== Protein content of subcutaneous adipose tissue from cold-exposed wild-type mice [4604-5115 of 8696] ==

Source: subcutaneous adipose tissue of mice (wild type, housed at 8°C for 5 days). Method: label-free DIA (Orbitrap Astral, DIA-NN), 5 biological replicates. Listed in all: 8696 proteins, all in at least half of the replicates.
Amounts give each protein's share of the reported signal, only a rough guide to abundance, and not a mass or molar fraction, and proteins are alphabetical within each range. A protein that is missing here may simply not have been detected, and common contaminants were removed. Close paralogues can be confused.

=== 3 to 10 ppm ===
* Aadac Arylacetamide deacetylase
* Abcc2 ATP-binding cassette sub-family C member 2
* Abcc3 ATP-binding cassette sub-family C member 3
* Abcc4 ATP-binding cassette sub-family C member 4
* Abhd17b Alpha/beta hydrolase domain-containing protein 17B
* Ablim2 Actin-binding LIM protein 2
* Abr Active breakpoint cluster region-related protein
* Acsl3 Fatty acid CoA ligase Acsl3
* Acsm1 Acyl-coenzyme A synthetase ACSM1, mitochondrial
* Adam15 Disintegrin and metalloproteinase domain-containing protein 15
* Adam23 Disintegrin and metalloproteinase domain-containing protein 23
* Adamts5 A disintegrin and metalloproteinase with thrombospondin motifs 5
* Add2 Beta-adducin
* Adi1 Acireductone dioxygenase
* Adipor2 Adiponectin receptor protein 2
* Agmo Alkylglycerol monooxygenase
* Ago1 Protein argonaute-1
* Agxt Alanine--glyoxylate aminotransferase
* Ahsa2 Activator of 90 kDa heat shock protein ATPase homolog 2
* Aldh1a2 Retinal dehydrogenase 2
* Alg8 Dolichyl pyrophosphate Glc1Man9GlcNAc2 alpha-1,3-glucosyltransferase
* Alkbh5 RNA demethylase ALKBH5
* Alkbh7 Alpha-ketoglutarate-dependent dioxygenase alkB homolog 7, mitochondrial
* Alpl Alkaline phosphatase, tissue-nonspecific isozyme
* Amdhd1 Probable imidazolonepropionase
* Amotl2 Angiomotin-like protein 2
* Ampd2 AMP deaminase 2
* Anapc4 Anaphase-promoting complex subunit 4
* Anapc5 Anaphase-promoting complex subunit 5
* Ankrd13a Ankyrin repeat domain-containing protein 13A
* Ankrd27 Ankyrin repeat domain-containing protein 27
* Ap1g2 AP-1 complex subunit gamma-like 2
* Ap1s2 AP-1 complex subunit sigma-2
* Ap4m1 AP-4 complex subunit mu-1
* Apbb2 Amyloid beta precursor protein binding family B member 2
* Arfip2 Arfaptin-2
* Arhgap31 Rho GTPase-activating protein 31
* Arhgef10 Rho guanine nucleotide exchange factor 10
* Arl6 ADP-ribosylation factor-like protein 6
* Asap2 Arf-GAP with SH3 domain, ANK repeat and PH domain-containing protein 2
* Ash2l Set1/Ash2 histone methyltransferase complex subunit ASH2
* Aspdh Aspartate dehydrogenase domain-containing protein
* Atg4b Cysteine protease ATG4B
* Atpaf1 ATP synthase mitochondrial F1 complex assembly factor 1
* B4galt1 Beta-1,4-galactosyltransferase 1
* Bfar Bifunctional apoptosis regulator
* Bmp1 Bone morphogenetic protein 1
* Bop1 Ribosome biogenesis protein BOP1
* Borcs7 BLOC-1-related complex subunit 7
* Brd4 Bromodomain-containing protein 4
* Btf3 Transcription factor BTF3
* Bud13 BUD13 homolog
* C5ar1 C5a anaphylatoxin chemotactic receptor 1
* C9orf72 Guanine nucleotide exchange factor C9orf72 homolog
* Capn5 Calpain-5
* Capn7 Calpain-7
* Carmil1 F-actin-uncapping protein LRRC16A
* Cars2 Probable cysteine--tRNA ligase, mitochondrial
* Cbx5 Chromobox protein homolog 5
* Cbx8 Chromobox protein homolog 8
* Ccdc12 Coiled-coil domain-containing protein 12
* Ccdc127 Coiled-coil domain-containing protein 127
* Ccnh Cyclin-H
* Cd180 CD180 antigen
* Cd274 Programmed cell death 1 ligand 1
* Cd302 CD302 antigen
* Cd37 Leukocyte antigen CD37
* Cdc123 Translation initiation factor eIF2 assembly protein
* Cdk17 Cyclin-dependent kinase 17
* Cdk6 Cyclin-dependent kinase 6
* Ces1 Liver carboxylesterase 1
* Ces2e Pyrethroid hydrolase Ces2e
* Cfap418 Cilia- and flagella-associated protein 418
* Chchd1 Small ribosomal subunit protein mS37
* Chd2 Chromodomain-helicase-DNA-binding protein 2
* Chmp7 Charged multivesicular body protein 7
* Ciao3 Cytosolic iron-sulfur assembly component 3
* Ckmt2 Creatine kinase S-type, mitochondrial
* Clcc1 Chloride channel CLIC-like protein 1
* Clmn Calmin
* Cmc1 COX assembly mitochondrial protein homolog
* Cmc2 COX assembly mitochondrial protein 2 homolog
* Cnep1r1 Nuclear envelope phosphatase-regulatory subunit 1
* Cnnm2 Metal transporter CNNM2
* Cnnm3 Metal transporter CNNM3
* Cnot9 CCR4-NOT transcription complex subunit 9
* Col3a1 Collagen alpha-1(III) chain
* Col6a5 Collagen alpha-5(VI) chain
* Col6a6 Collagen alpha-6(VI) chain
* Commd10 COMM domain-containing protein 10
* Commd9 COMM domain-containing protein 9
* Cpa3 Mast cell carboxypeptidase A
* Cpeb2 Cytoplasmic polyadenylation element-binding protein 2
* Cpne8 Copine-8
* Cpsf3 Cleavage and polyadenylation specificity factor subunit 3
* Cpsf7 Cleavage and polyadenylation specificity factor subunit 7
* Csnk2b Casein kinase II subunit beta
* Ctc1 CST complex subunit CTC1
* Ctse Cathepsin E
* Ctu1 Cytoplasmic tRNA 2-thiolation protein 1
* Cuedc1 CUE domain-containing protein 1
* Cwc22 Pre-mRNA-splicing factor CWC22 homolog
* Cybb NADPH oxidase 2
* Cyp2b10 Cytochrome P450 2B10
* Cyp2c29 Cytochrome P450 2C29
* Cyp2d10 Cytochrome P450 2D10
* Cyp2d9 Cytochrome P450 2D9
* Cyp7b1 Cytochrome P450 7B1
* D17h6s53e Uncharacterized protein C6orf47 homolog
* Dapk1 Death-associated protein kinase 1
* Dcaf11 DDB1- and CUL4-associated factor 11
* Dclk1 Serine/threonine-protein kinase DCLK1
* Ddc Aromatic-L-amino-acid decarboxylase
* Ddr2 Discoidin domain-containing receptor 2
* Ddx24 ATP-dependent RNA helicase DDX24
* Ddx27 Probable ATP-dependent RNA helicase DDX27
* Dennd5a DENN domain-containing protein 5A
* Dhcr24 Delta(24)-sterol reductase
* Dhx36 ATP-dependent DNA/RNA helicase DHX36
* Dlc1 Rho GTPase-activating protein 7
* Dnajb2 DnaJ homolog subfamily B member 2
* Dnase1l1 Deoxyribonuclease-1-like 1
* Dpcd Protein DPCD
* Dpp8 Dipeptidyl peptidase 8
* Dpy19l1 Protein C-mannosyl-transferase DPY19L1
* Dpys Dihydropyrimidinase
* Dtna Dystrobrevin alpha
* Dut Deoxyuridine 5'-triphosphate nucleotidohydrolase
* Dync2h1 Cytoplasmic dynein 2 heavy chain 1
* Ears2 Nondiscriminating glutamyl-tRNA synthetase EARS2, mitochondrial
* Eef1a2 Elongation factor 1-alpha 2
* Efemp2 EGF-containing fibulin-like extracellular matrix protein 2
* Eif1a Eukaryotic translation initiation factor 1A
* Eif2ak2 Interferon-induced, double-stranded RNA-activated protein kinase
* Eif4e3 Eukaryotic translation initiation factor 4E type 3
* Elac2 Zinc phosphodiesterase ELAC protein 2
* Elmo3 Engulfment and cell motility protein 3
* Eloa Elongin-A
* Epha2 Ephrin type-A receptor 2
* Ercc4 DNA repair endonuclease XPF
* Evl Ena/VASP-like protein
* Exosc3 Exosome complex component RRP40
* Exosc4 Exosome complex component RRP41
* Exosc5 Exosome complex component RRP46
* Exosc8 Exosome complex component RRP43
* Fam110c Protein FAM110C
* Fam13a Protein FAM13A
* Fam151b Protein FAM151B
* Fam20b Glycosaminoglycan xylosylkinase
* Fam210b Protein FAM210B, mitochondrial
* Fam241a Uncharacterized protein FAM241A
* Fap Prolyl endopeptidase FAP
* Fbxo7 F-box only protein 7
* Fdft1 Squalene synthase
* Fdx1 Adrenodoxin, mitochondrial
* Fhip2a FHF complex subunit HOOK interacting protein 2A
* Fkbp11 Peptidyl-prolyl cis-trans isomerase FKBP11
* Fkbp7 Peptidyl-prolyl cis-trans isomerase FKBP7
* Flt4 Vascular endothelial growth factor receptor 3
* Fstl1 Follistatin-related protein 1
* Fto Alpha-ketoglutarate-dependent dioxygenase FTO
* Fundc1 FUN14 domain-containing protein 1
* Fyn Tyrosine-protein kinase Fyn
* Gabpa GA-binding protein alpha chain
* Galc Galactocerebrosidase
* Galns N-acetylgalactosamine-6-sulfatase
* Galt Galactose-1-phosphate uridylyltransferase
* Gatb Glutamyl-tRNA(Gln) amidotransferase subunit B, mitochondrial
* Ggcx Vitamin K-dependent gamma-carboxylase
* Gipc1 PDZ domain-containing protein GIPC1
* Gmfg Glia maturation factor gamma
* Gna14 Guanine nucleotide-binding protein subunit alpha-14
* Gnb5 Guanine nucleotide-binding protein subunit beta-5
* Golga1 Golgin subfamily A member 1
* Golga7 Golgin subfamily A member 7
* Gpc6 Glypican-6
* Gpr180 Integral membrane protein GPR180
* Gpr50 Melatonin-related receptor
* Grk6 G protein-coupled receptor kinase 6
* Grsf1 G-rich sequence factor 1
* Grwd1 Glutamate-rich WD repeat-containing protein 1
* Gtf2f1 General transcription factor IIF subunit 1
* Gtf3c4 General transcription factor 3C polypeptide 4
* H2bc21 Histone H2B type 2-E
* Hdac10 Polyamine deacetylase HDAC10
* Hdac3 Histone deacetylase 3
* Hdac4 Histone deacetylase 4
* Heatr6 HEAT repeat-containing protein 6
* Hgfac Hepatocyte growth factor activator serine protease
* Hlcs Biotin--protein ligase
* Hmcn2 Hemicentin-2
* Ifi35 Interferon-induced 35 kDa protein homolog
* Ifit3 Interferon-induced protein with tetratricopeptide repeats 3
* Ifrd1 Interferon-related developmental regulator 1
* Igfbp3 Insulin-like growth factor-binding protein 3
* Igfbp4 Insulin-like growth factor-binding protein 4
* Igfbp5 Insulin-like growth factor-binding protein 5
* Ik Protein Red
* Il3ra Interleukin-3 receptor subunit alpha
* Il6st Interleukin-6 receptor subunit beta
* IntS13 Integrator complex subunit 13
* Ints4 Integrator complex subunit 4
* Ints6 Integrator complex subunit 6
* Irak1 Interleukin-1 receptor-associated kinase 1
* Isca2 Iron-sulfur cluster assembly 2 homolog, mitochondrial
* Itch E3 ubiquitin-protein ligase Itchy
* Itfg2 KICSTOR complex protein ITFG2
* Jchain Immunoglobulin J chain
* Kctd21 BTB/POZ domain-containing protein KCTD21
* Kif21a Kinesin-like protein KIF21A
* Kifap3 Kinesin-associated protein 3
* Kin DNA/RNA-binding protein KIN17
* Kirrel1 Kin of IRRE-like protein 1
* Krit1 Krev interaction trapped protein 1
* Kti12 Protein KTI12 homolog
* Larp4b La-related protein 4B
* Lats1 Serine/threonine-protein kinase LATS1
* Ldlr Low-density lipoprotein receptor
* Lgals7 Galectin-7
* Lgalsl Galectin-related protein
* Lhfpl2 LHFPL tetraspan subfamily member 2 protein
* Limk1 LIM domain kinase 1
* Lmod1 Leiomodin-1
* Lox Protein-lysine 6-oxidase
* Lrch1 Leucine-rich repeat and calponin homology domain-containing protein 1
* Lrrc25 Leucine-rich repeat-containing protein 25
* Lrrn4cl LRRN4 C-terminal-like protein
* Lrsam1 E3 ubiquitin-protein ligase LRSAM1
* Lsp1 Lymphocyte-specific protein 1
* Luc7l Putative RNA-binding protein Luc7-like 1
* Luc7l3 Luc7-like protein 3
* Lysmd1 LysM and putative peptidoglycan-binding domain-containing protein 1
* Lyz2 Lysozyme C-2
* Magi1 Membrane-associated guanylate kinase, WW and PDZ domain-containing protein 1
* Map2k6 Dual specificity mitogen-activated protein kinase kinase 6
* Mars2 Methionine--tRNA ligase, mitochondrial
* Mcl1 Induced myeloid leukemia cell differentiation protein Mcl-1 homolog
* Mcm5 DNA replication licensing factor MCM5
* Mepce 7SK snRNA methylphosphate capping enzyme
* Mfsd5 Molybdate-anion transporter
* Mgat1 Alpha-1,3-mannosyl-glycoprotein 2-beta-N-acetylglucosaminyltransferase
* Mien1 Migration and invasion enhancer 1
* Mindy2 Ubiquitin carboxyl-terminal hydrolase MINDY-2
* Mocs2 Molybdopterin synthase catalytic subunit
* Mogat2 2-acylglycerol O-acyltransferase 2
* Mpp2 MAGUK p55 subfamily member 2
* Mrpl12 Large ribosomal subunit protein bL12m
* Mrpl16 Large ribosomal subunit protein uL16m
* Mrpl23 Large ribosomal subunit protein uL23m
* Mrpl30 Large ribosomal subunit protein uL30m
* Mrpl47 Large ribosomal subunit protein uL29m
* Mrpl55 Large ribosomal subunit protein mL55
* Mrpl57 Large ribosomal subunit protein mL63
* Mrs2 Magnesium transporter MRS2 homolog, mitochondrial
* mt-Nd2 NADH-ubiquinone oxidoreductase chain 2
* Mt1 Metallothionein-1
* Mtg1 Mitochondrial ribosome-associated GTPase 1
* Mthfr Methylenetetrahydrofolate reductase (NADPH)
* Mtm1 Myotubularin
* Mtmr10 Myotubularin-related protein 10
* Mvd Diphosphomevalonate decarboxylase
* Mxra8 Matrix remodeling-associated protein 8
* Myd88 Myeloid differentiation primary response protein MyD88
* Myh4 Myosin-4
* Myo1f Unconventional myosin-If
* Myo1g Unconventional myosin-Ig
* Myorg Myogenesis-regulating glycosidase
* N4bp2l2 NEDD4-binding protein 2-like 2
* Naa20 N-alpha-acetyltransferase 20
* Naa80 N-alpha-acetyltransferase 80
* Nars2 Asparaginyl-tRNA synthetase
* Nasp Nuclear autoantigenic sperm protein
* Nat8f2 N-acetyltransferase family 8 member 2
* Natd1 Protein NATD1
* Ncbp1 Nuclear cap-binding protein subunit 1
* Ncbp2 Nuclear cap-binding protein subunit 2
* Ncoa5 Nuclear receptor coactivator 5
* Ncor1 Nuclear receptor corepressor 1
* Ndc1 Nucleoporin NDC1
* Ndufaf3 NADH dehydrogenase [ubiquinone] 1 alpha subcomplex assembly factor 3
* Ndufaf6 NADH dehydrogenase (ubiquinone) complex I, assembly factor 6
* Ndufb2 NADH dehydrogenase [ubiquinone] 1 beta subcomplex subunit 2, mitochondrial
* Necap1 Adaptin ear-binding coat-associated protein 1
* Nelfb Negative elongation factor B
* Nfic Nuclear factor 1 C-type
* Nfu1 NFU1 iron-sulfur cluster scaffold homolog, mitochondrial
* Nherf1 Na(+)/H(+) exchange regulatory cofactor NHE-RF1
* Nhp2 H/ACA ribonucleoprotein complex subunit 2
* Nkiras2 NF-kappa-B inhibitor-interacting Ras-like protein 2
* Nop10 H/ACA ribonucleoprotein complex subunit 3
* Nosip Nitric oxide synthase-interacting protein
* Notch2 Neurogenic locus notch homolog protein 2
* Notch3 Neurogenic locus notch homolog protein 3
* Nrm Nurim
* Ntan1 Protein N-terminal asparagine amidohydrolase
* Ntm Neurotrimin
* Nubp2 Cytosolic Fe-S cluster assembly factor NUBP2
* Nudt6 Nucleoside diphosphate-linked moiety X motif 6
* Nufip2 FMR1-interacting protein NUFIP2
* Nup107 Nuclear pore complex protein Nup107
* Nup43 Nucleoporin Nup43
* Nup85 Nuclear pore complex protein Nup85
* Oas1a 2'-5'-oligoadenylate synthase 1A
* Osmr Oncostatin-M-specific receptor subunit beta
* Otud7b OTU domain-containing protein 7B
* P01655 Ig kappa chain V-III region PC 7132
* P01786 Ig heavy chain V region MOPC 47A
* P10404 MLV-related proviral Env polyprotein
* Paip1 Polyadenylate-binding protein-interacting protein 1
* Pak1ip1 p21-activated protein kinase-interacting protein 1
* Papola Poly(A) polymerase alpha
* Pars2 Probable proline--tRNA ligase, mitochondrial
* Pcbd1 Pterin-4-alpha-carbinolamine dehydratase
* Pde4dip Myomegalin
* Pde8a High affinity cAMP-specific and IBMX-insensitive 3',5'-cyclic phosphodiesterase 8A
* Pds5a Sister chromatid cohesion protein PDS5 homolog A
* Pdxp Chronophin
* Pdzrn3 E3 ubiquitin-protein ligase PDZRN3
* Pex26 Peroxisome assembly protein 26
* Pex7 Peroxisomal targeting signal 2 receptor
* Pfdn6 Prefoldin subunit 6
* Pgap1 GPI inositol-deacylase
* Pgm2l1 Glucose 1,6-bisphosphate synthase
* Pgs1 CDP-diacylglycerol--glycerol-3-phosphate 3-phosphatidyltransferase, mitochondrial
* Phaf1 Phagosome assembly factor 1
* Phax Phosphorylated adapter RNA export protein
* Phc3 Polyhomeotic-like protein 3
* Phip PH-interacting protein
* Phka1 Phosphorylase b kinase regulatory subunit alpha, skeletal muscle isoform
* Phkg2 Phosphorylase b kinase gamma catalytic chain, liver/testis isoform
* Phykpl 5-phosphohydroxy-L-lysine phospho-lyase
* Pi4kb Phosphatidylinositol 4-kinase beta
* Pik3ca Phosphatidylinositol 4,5-bisphosphate 3-kinase catalytic subunit alpha isoform
* Pik3r2 Phosphatidylinositol 3-kinase regulatory subunit beta
* Pip5k1c Phosphatidylinositol 4-phosphate 5-kinase type-1 gamma
* Pitpnm1 Membrane-associated phosphatidylinositol transfer protein 1
* Pla2g12a Group XIIA secretory phospholipase A2
* Pla2g4a Cytosolic phospholipase A2
* Pla2g6 85/88 kDa calcium-independent phospholipase A2
* Plcd3 1-phosphatidylinositol 4,5-bisphosphate phosphodiesterase delta-3
* Plcl2 Inactive phospholipase C-like protein 2
* Pld2 Phospholipase D2
* Plpp6 Polyisoprenoid diphosphate/phosphate phosphohydrolase PLPP6
* Plscr1 Phospholipid scramblase 1
* Pml Protein PML
* Pom121 Nuclear envelope pore membrane protein POM 121
* Pomgnt2 Protein O-linked-mannose beta-1,4-N-acetylglucosaminyltransferase 2
* Ppp1r12b Protein phosphatase 1 regulatory subunit 12B
* Ppp1r37 Protein phosphatase 1 regulatory subunit 37
* Ppp3r1 Calcineurin subunit B type 1
* Ppp4r3a Serine/threonine-protein phosphatase 4 regulatory subunit 3A
* Ppt2 Lysosomal thioesterase PPT2
* Ppwd1 Peptidylprolyl isomerase domain and WD repeat-containing protein 1
* Prex2 Phosphatidylinositol 3,4,5-trisphosphate-dependent Rac exchanger 2 protein
* Prkaa2 5'-AMP-activated protein kinase catalytic subunit alpha-2
* Prkab1 5'-AMP-activated protein kinase subunit beta-1
* Prkce Protein kinase C epsilon type
* Prkci Protein kinase C iota type
* Procr Endothelial protein C receptor
* Pros1 Vitamin K-dependent protein S
* Prrc2a Protein PRRC2A
* Prxl2c Peroxiredoxin-like 2C
* Ptcd1 Pentatricopeptide repeat-containing protein 1, mitochondrial
* Ptprs Receptor-type tyrosine-protein phosphatase S
* Ptrhd1 Putative peptidyl-tRNA hydrolase PTRHD1
* Pus1 Pseudouridylate synthase 1 homolog
* Pus10 tRNA pseudouridine synthase Pus10
* Pvalb Parvalbumin alpha
* Pwwp3a PWWP domain-containing DNA repair factor 3A
* Q0VG49 Uncharacterized protein C15orf61 homolog
* Rab23 Ras-related protein Rab-23
* Rab28 Ras-related protein Rab-28
* Rab38 Ras-related protein Rab-38
* Rab3b Ras-related protein Rab-3B
* Radil Ras-associating and dilute domain-containing protein
* Ranbp6 Ran-binding protein 6
* Ranbp9 Ran-binding protein 9
* Rassf2 Ras association domain-containing protein 2
* Rbm15 RNA-binding protein 15
* Rbm22 Pre-mRNA-splicing factor RBM22
* Rbm26 RNA-binding protein 26
* Rbp1 Retinol-binding protein 1
* Rbpj Recombining binding protein suppressor of hairless
* Rbsn Rabenosyn-5
* Rcn3 Reticulocalbin-3
* Rhbdf1 Inactive rhomboid protein 1
* Ripk2 Receptor-interacting serine/threonine-protein kinase 2
* Ripk3 Receptor-interacting serine/threonine-protein kinase 3
* Rnd3 Rho-related GTP-binding protein RhoE
* Rnf121 E3 ubiquitin ligase Rnf121
* Rnf123 E3 ubiquitin-protein ligase RNF123
* Rnf31 E3 ubiquitin-protein ligase RNF31
* Robo4 Roundabout homolog 4
* Rplp2 Large ribosomal subunit protein P2
* Rps6kb2 Ribosomal protein S6 kinase beta-2
* Rrm1 Ribonucleoside-diphosphate reductase large subunit
* S100a1 Protein S100-A1
* Safb2 Scaffold attachment factor B2
* Samd4a Protein Smaug homolog 1
* Sart1 U4/U6.U5 tri-snRNP-associated protein 1
* Sash1 SAM and SH3 domain-containing protein 1
* Sav1 Protein salvador homolog 1
* Scaf1 Splicing factor, arginine/serine-rich 19
* Scaf4 SR-related and CTD-associated factor 4
* Scara5 Scavenger receptor class A member 5
* Secisbp2l Selenocysteine insertion sequence-binding protein 2-like
* Selenoh Selenoprotein H
* Serpina3c Serine protease inhibitor A3C
* Sfr1 Swi5-dependent recombination DNA repair protein 1 homolog
* Sfrp5 Secreted frizzled-related protein 5
* Sh3bgrl2 SH3 domain-binding glutamic acid-rich-like protein 2
* Sh3d19 SH3 domain-containing protein 19
* She SH2 domain-containing adapter protein E
* Shoc2 Leucine-rich repeat protein SHOC-2
* Shtn1 Shootin-1
* Slc15a4 Solute carrier family 15 member 4
* Slc25a32 Solute carrier family 25 member 32
* Slc27a5 Long-chain fatty acid transport protein 5
* Smad4 Mothers against decapentaplegic homolog 4
* Smc2 Structural maintenance of chromosomes protein 2
* Smc4 Structural maintenance of chromosomes protein 4
* Smyd3 Histone-lysine N-methyltransferase SMYD3
* Snx14 Sorting nexin-14
* Snx33 Sorting nexin-33
* Snx8 Sorting nexin-8
* Specc1 Cytospin-B
* Sppl2a Signal peptide peptidase-like 2A
* Srp19 Signal recognition particle 19 kDa protein
* Srp9 Signal recognition particle 9 kDa protein
* Ssh3 Protein phosphatase Slingshot homolog 3
* Stambpl1 AMSH-like protease
* Stard7 StAR-related lipid transfer protein 7, mitochondrial
* Stau1 Double-stranded RNA-binding protein Staufen homolog 1
* Stk11 Serine/threonine-protein kinase STK11
* Stk25 Serine/threonine-protein kinase 25
* Sugct Succinyl-CoA:glutarate CoA-transferase
* Sumf1 Formylglycine-generating enzyme
* Sympk Symplekin
* Synj1 Synaptojanin-1
* Sytl2 Synaptotagmin-like protein 2
* Taf12 Transcription initiation factor TFIID subunit 12
* Tamm41 Phosphatidate cytidylyltransferase, mitochondrial
* Taok3 Serine/threonine-protein kinase TAO3
* Tbc1d20 TBC1 domain family member 20
* Tbcel Tubulin-specific chaperone cofactor E-like protein
* Tbxas1 Thromboxane-A synthase
* Tcf25 Ribosome quality control complex subunit TCF25
* Terf2 Telomeric repeat-binding factor 2
* Tex2 Testis-expressed protein 2
* Th Tyrosine 3-monooxygenase
* Thoc3 THO complex subunit 3
* Thoc6 THO complex subunit 6 homolog
* Thtpa Thiamine-triphosphatase
* Thyn1 Thymocyte nuclear protein 1
* Timp3 Metalloproteinase inhibitor 3
* Tm6sf1 Transmembrane 6 superfamily member 1
* Tmco6 Transmembrane and coiled-coil domain-containing protein 6
* Tmed1 Transmembrane emp24 domain-containing protein 1
* Tmem147 BOS complex subunit TMEM147
* Tmem161a Transmembrane protein 161A
* Tmem165 Putative divalent cation/proton antiporter TMEM165
* Tmem175 Endosomal/lysosomal proton channel TMEM175
* Tmem182 Transmembrane protein 182
* Tmem209 Transmembrane protein 209
* Tmem88 Transmembrane protein 88
* Tnc Tenascin
* Tnfaip8l2 Tumor necrosis factor alpha-induced protein 8-like protein 2
* Tor3a Torsin-3A
* Tpd52 Tumor protein D52
* Tprkb EKC/KEOPS complex subunit Tprkb
* Tra2a Transformer-2 protein homolog alpha
* Traf5 TNF receptor-associated factor 5
* Trmu Mitochondrial tRNA-specific 2-thiouridylase 1
* Tsc22d2 TSC22 domain family protein 2
* Ttc1 Tetratricopeptide repeat protein 1
* Ttpa Alpha-tocopherol transfer protein
* Tvp23b Golgi apparatus membrane protein TVP23 homolog B
* Txn2 Thioredoxin, mitochondrial
* Txndc9 Thioredoxin domain-containing protein 9
* Tyw1 S-adenosyl-L-methionine-dependent tRNA 4-demethylwyosine synthase TYW1
* Ube2q1 Ubiquitin-conjugating enzyme E2 Q1
* Ube2v2 Ubiquitin-conjugating enzyme E2 variant 2
* Ubr5 E3 ubiquitin-protein ligase UBR5
* Usp20 Ubiquitin carboxyl-terminal hydrolase 20
* Usp39 Ubiquitin carboxyl-terminal hydrolase 39
* Vamp5 Vesicle-associated membrane protein 5
* Vangl1 Vang-like protein 1
* Vav1 Proto-oncogene vav
* Vcpkmt Protein N-lysine methyltransferase METTL21D
* Vma12 Vacuolar ATPase assembly protein VMA12
* Vma22 Vacuolar ATPase assembly protein VMA22
* Vps28 Vacuolar protein sorting-associated protein 28 homolog
* Vti1a Vesicle transport through interaction with t-SNAREs homolog 1A
* Wapl Wings apart-like protein homolog
* Wbp11 WW domain-binding protein 11
* Wdfy2 WD repeat and FYVE domain-containing protein 2
* Wdr20 WD repeat-containing protein 20
* Wdr41 WD repeat-containing protein 41
* Wdr45 WD repeat domain phosphoinositide-interacting protein 4
* Wdr91 WD repeat-containing protein 91
* Wdsub1 WD repeat, SAM and U-box domain-containing protein 1
* Xpo4 Exportin-4
* Xrcc6 X-ray repair cross-complementing protein 6
* Xylb Xylulose kinase
* Yeats4 YEATS domain-containing protein 4
* Ythdf1 YTH domain-containing family protein 1
* Zbtb20 Zinc finger and BTB domain-containing protein 20
* Zfyve16 Zinc finger FYVE domain-containing protein 16
* Zfyve21 Zinc finger FYVE domain-containing protein 21
* Znf185 Zinc finger protein 185
* Zng1 Zinc-regulated GTPase metalloprotein activator 1
* Zpr1 Zinc finger protein ZPR1